# Protein abundance in mouse Hepa1-6 hepatoma cells carrying an empty CRISPR vector (rows 1–449 of 4493)

Hepa1-6 is a mouse hepatoma cell line commonly used as a cultured model of liver cancer. These cells were transduced with an empty lentiviral CRISPR/Cas9 vector and selected, so they serve as the control for an Axin1 knockout. AXIN1 is a scaffold protein best known for its role in the β-catenin destruction complex of Wnt signalling. Whole-cell pellets were analysed by label-free mass spectrometry.

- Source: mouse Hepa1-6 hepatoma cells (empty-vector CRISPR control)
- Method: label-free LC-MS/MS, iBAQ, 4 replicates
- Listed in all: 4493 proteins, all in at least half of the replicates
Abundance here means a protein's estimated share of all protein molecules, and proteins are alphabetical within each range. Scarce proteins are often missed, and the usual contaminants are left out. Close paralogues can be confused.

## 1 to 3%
symbol,accession
Hist3h2a,30061353
Hist4h4,28316746
Tmsb10,Q6ZWY8

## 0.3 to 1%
gene,protein_id
Actb,P60710
Cfl1,P18760
Dbi,P31786
Eef1a1,P10126
Gm4963,20846986
Gm5908,309266232
H2afv,256773209
Hist1h1b,21426893
Hist1h2bm,30061385
Hist1h3c,30089712
Hspe1,Q64433
Lgals1,P16045
LOC100042025,149273202
Mif,P34884
Ndufa4,Q62425
Pfn1,P62962
Ppia,P17742
Prdx1,P35700
Prdx4,O08807
Ptms,Q9D0J8
Rpl18,P35980
Rpl22,P67984
Rpl23,P62830
Rpl31,P62900
Rplp1,P47955
Rplp2,P99027
Rps20,P60867
Rps26,P62855
Rps27a,P62983
Rps28,P62858
S100a11,P50543
S100a6,P14069
Txn1,6755911

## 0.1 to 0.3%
symbol,accession
2010107E04Rik,21312554
2200002D01Rik,158937262
Actg1,P63260
Aldh1a1,P24549
Anp32b,Q9EST5
Anxa2,P07356
Anxa4,P97429
Anxa5,P48036
Aprt,P08030
Arhgdia,Q99PT1
Atp5b,31980648
Atp5j2,10181184
Atp5l,31980744
ATP8,34538602
Banf1,O54962
Blvrb,Q923D2
C1qbp,O35658
Calm3,P0DP28
Capg,P24452
Cd63,P41731
Cd9,P40240
COX2,34538601
Cox4i1,P19783
Cox5b,P19536
Cox6a1,P43024
Cox6b1,P56391
Cox7a2,P48771
Cstb,Q62426
Cyb5b,Q9CQX2
Dstn,Q9R0P5
Dut,Q9CQ43
Eef1b2,31980922
Eif4h,Q9WUK2
Eif5a,P63242
Erh,P84089
Fabp5,Q05816
Fkbp1a,P26883
Gm10051,309265470
Gm10071,149251177
Gm10257,407262068
Gm11575,309264325
Gm11703,309262452
Gm14059,149250091
Gm14279,309267842
Gm3362,309263233
Gm5506,70794816
Gm8556,407263446
Gm9769,407263288
Gstp1,P19157
H1f0,31560697
H2afx,7106331
Hint1,P70349
Hist1h1a,21426823
Hist1h1d,254588110
Hist1h1e,13430890
Hmga1-rs1,262072972
Hmgb2,P30681
Hnrnpa0,Q9CX86
Hnrnpa1,P49312
Hnrnpa2b1,O88569
Hnrnpd,Q60668
Hnrnpk,P61979
Hspa8,P63017
Ifitm3,Q9CQW9
Jagn1,Q5XKN4
Laptm4a,Q60961
Ldha,P06151
LOC100045999,149260287
LOC100048410,377834168
LOC100504988,309264544
LOC101056140,407264228
Lrrc59,Q922Q8
Lsm5,P62322
Mcg1038069,309262615
Mdh2,P08249
Myadm,O35682
Myl6,Q60605
Naca,163965357
Nap1l1,P28656
Ncl,P09405
Nme1,P15532
Nme2,Q01768
Npm1,Q61937
Pdia6,Q922R8
Pebp1,P70296
Pgam1,Q9DBJ1
Phgdh,Q61753
Prdx2,Q61171
Prdx6,O08709
Psmb6,Q60692
Ptma,P26350
Ranbp1,P34022
Rbm3,O89086
Rbx1,P62878
Rpl10a,P53026
Rpl11,Q9CXW4
Rpl12,P35979
Rpl13a,P19253
Rpl14,Q9CR57
Rpl15,Q9CZM2
Rpl19,P84099
Rpl24,Q8BP67
Rpl27,P61358
Rpl30,P62889
Rpl34,Q9D1R9
Rpl35,Q6ZWV7
Rpl36,P47964
Rpl37a,P61514
Rpl6,P47911
Rpl7a,P12970
Rpl8,P62918
Rpl9,P51410
Rplp0,P14869
Rps10,P63325
Rps13,P62301
Rps14,P62264
Rps15,P62843
Rps15a,P62245
Rps16,P14131
Rps17,P63276
Rps18,P62270
Rps19,Q9CZX8
Rps2,P25444
Rps21,Q9CQR2
Rps23,P62267
Rps24,P62849
Rps3,P62908
Rps3a1,254553321
Rps4x,P62702
Rps5,P97461
Rps6-ps4,407262909
Rps7,P62082
Rps8,P62242
Rps9,Q6ZWN5
Rpsa,P14206
S100a10,P08207
Sdhc,Q9CZB0
Sec61b,Q9CQS8
Snrpc,Q62241
Snrpd1,P62315
Snrpd3,P62320
Snrpg,P62309
Sod1,P08228
Spcs1,Q9D958
Srsf2,Q62093
Srsf3,P84104
Ssr1,Q9CY50
Ssr4,Q62186
Sub1,P11031
Sumo2,P61957
Tagln2,Q9WVA4
Tmem109,Q3UBX0
Tpi1,P17751
Tpt1,P63028
Tspan8,Q8R3G9
Tubal3,Q3UX10
Tubb5,P99024
Usmg5,77404294
Vdac2,Q60930
Ywhae,P62259
Ywhaz,P63101

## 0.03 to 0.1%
gene,accession
1110004F10Rik,9790217
2410018M08Rik,134053873
Abracl,Q4KML4
Acot7,Q91V12
Acp1,Q9D358
Actbl2,Q8BFZ3
Actr2,P61161
Actr3,Q99JY9
Adh5,P28474
Adrm1,Q9JKV1
Ahcy,P50247
Aimp2,Q8R010
Akap13,E9Q394
Akr1a1,Q9JII6
Akr1b3,160707894
Akr1c19,282398141
Aldh2,P47738
Aldoa,P05064
Alyref,O08583
Anp32a,O35381
Anp32e,P97822
Anxa1,P10107
Anxa11,P97384
Anxa3,O35639
Anxa7,Q07076
Apoa1bp,21553309
Apoe,P08226
Arf1,P84078
Arhgdib,Q61599
Arpc3,Q9JM76
Arpc4,P59999
Arpc5,Q9CPW4
Atox1,O08997
Atp5a1,6680748
Atp5c1,163838641
Atp5d,166851828
Atp5h,21313679
Atp5j,7949005
Atp5k,83715998
Bsg,P18572
Btf3,Q64152
Cacybp,Q9CXW3
Calr,P14211
Canx,P35564
Cap1,P40124
Caprin1,Q60865
Car2,157951596
Casp3,P70677
Cbx3,P23198
Cct4,P80315
Cct5,P80316
Cct6a,P80317
Cdc42,P60766
Chmp4b,Q9D8B3
Cisd1,Q91WS0
Cisd3,B1AR13
Clic1,Q9Z1Q5
Clta,O08585
Cnbp,P53996
Cnn3,Q9DAW9
Cotl1,Q9CQI6
Cox5a,P12787
Cox6c,Q9CPQ1
Crip1,P63254
Crip2,Q9DCT8
Cs,Q9CZU6
Cttn,Q60598
Cyb5,13385268
Cycs,P62897
Dad1,P61804
Dpy30,Q99LT0
Dynll1,P63168
Dynll2,Q9D0M5
Ebp,P70245
Eef1d,P57776
Eef1g,Q9D8N0
Eef2,P58252
Eif1,P48024
Eif1ax,Q8BMJ3
Eif4a1,P60843
Eif6,O55135
Eno3,P21550
Esd,Q9R0P3
Ewsr1,Q61545
Fdps,Q920E5
Fh1,226823367
Fus,P56959
G6pc3,Q6NSQ9
Glrx3,Q9CQM9
Glrx5,Q80Y14
Gm10145,309262120
Gm10349,149269638
Gm12508,407263120
Gnb2l1,6680047
Gng12,Q9DAS9
Golt1b,Q9CR60
Got2,P05202
Gprc5a,Q8BHL4
Gsta3,P30115
Gstm1,P10649
H1fx,38348566
Hist1h1c,9845257
Hn1,6680237
Hnrnpf,Q9Z2X1
Hnrnpu,Q8VEK3
Hrsp12,40807498
Hsp90aa1,P07901
Hsp90ab1,P11499
Hsp90b1,P08113
Hspa5,P20029
Hspa9,P38647
Hspd1,P63038
Hypk,Q9CR41
Ier3ip1,Q9CR20
Ifitm2,Q99J93
Krt8,P11679
Lamp2,P17047
Lasp1,Q61792
Lgals3,P16110
LOC100047429,149251053
LOC100862468,377837185
LOC101056616,407260973
Lsm3,P62311
Lsm4,Q9QXA5
Mdh1,P14152
Mgst2,A2RST1
Mgst3,Q9CPU4
Mnf1,13385560
Mrpl12,Q9DB15
Mtpn,P62774
Myh14,Q6URW6
Nans,Q99J77
Ndufab1,Q9CR21
Ndufb3,Q9CQZ6
Ndufb5,Q9CQH3
Nedd8,P29595
Nhp2,Q9CRB2
Npc2,Q9Z0J0
Npm3,Q9CPP0
P4hb,P09103
Pa2g4,P50580
Pafah1b2,Q61206
Park7,Q99LX0
Pcbd1,P61458
Pcbp1,P60335
Pcna,P17918
Pdap1,Q3UHX2
Pdia3,P27773
Pfdn2,O70591
Pgk1,P09411
Phb,6679299
Phb2,O35129
Pkm,P52480
Ppa1,Q9D819
Ppib,P24369
Prdx3,P20108
Psma2,P49722
Psma5,Q9Z2U1
Psma6,Q9QUM9
Psma7,Q9Z2U0
Psmb1,O09061
Psmb2,Q9R1P3
Psmb3,Q9R1P1
Psmb4,P99026
Psmb7,P70195
Ptbp1,P17225
Ptbp2,Q91Z31
Rab1,6679587
Rab35,Q6PHN9
Rab7,148747526
Rac1,P63001
Reep6,Q9JM62
Rhoa,Q9QUI0
Rpl10,Q6ZWV3
Rpl18a,P62717
Rpl22l1,Q9D7S7
Rpl26,P61255
Rpl3,P27659
Rpl32,P62911
Rpl36a,P83882
Rpl38,Q9JJI8
Rpl4,Q9D8E6
Rpl7,P14148
Rps11,P62281
Rps27,Q6ZWU9
Rps27l,Q6ZWY3
S100a1,P56565
S100a13,P97352
S100b,P50114
Sarnp,Q9D1J3
Sbds,P70122
Serpinb6a,342307066
Set,Q9EQU5
Sh3bgrl2,Q8BG73
Skp1a,158854016
Slc25a5,P51881
Slc38a2,Q8CFE6
Snrpd2,P62317
Snrpe,P62305
Snrpf,P62307
Snrpn,P63163
Spint2,Q9WU03
Srp9,P49962
Srsf1,Q6PDM2
Srsf5,O35326
Srsf7,Q8BL97
St13,Q99L47
Stard10,Q9JMD3
Stip1,Q60864
Suclg1,Q9WUM5
Taldo1,Q93092
Tardbp,Q921F2
Tax1bp3,Q9DBG9
Tbca,P48428
Timm13,P62075
Timm23,Q9WTQ8
Tkt,P40142
Tmco1,Q921L3
Tmed10,Q9D1D4
Tmem252,Q8C353
Tmem59,Q9QY73
Tomm20,Q9DCC8
Tomm22,Q9CPQ3
Tomm6,Q9CQN3
Tpm4,Q6IRU2
Tra2a,Q6PFR5
Tra2b,P62996
Trap1,Q9CQN1
Tuba1c,P68373
Tuba4a,P68368
Tubb4a,Q9D6F9
Txndc12,Q9CQU0
Txndc17,Q9CQM5
Txndc5,Q91W90
Txnl1,Q8CDN6
U2af1,Q9D883
Ube2b,P63147
Ube2d3,P61079
Ube2l3,P68037
Ube2m,P61082
Ufm1,P61961
Ugdh,O70475
Uqcrh,P99028
Uxt,Q9WTZ0
Vcp,Q01853
Vdac1,Q60932
Vdac3,Q60931
Vim,P20152
Ybx1,P62960
Ywhab,Q9CQV8
Ywhag,P61982
Ywhaq,P68254

The most abundant proteins are histones, ribosomal proteins and small actin-regulating proteins such as thymosin beta-10, profilin-1 and cofilin-1, together with galectin-1 and S100-A6, a pattern typical of a proliferating cultured line. Liver-specific plasma proteins do not rank among the most abundant, as expected for a hepatoma line grown in culture.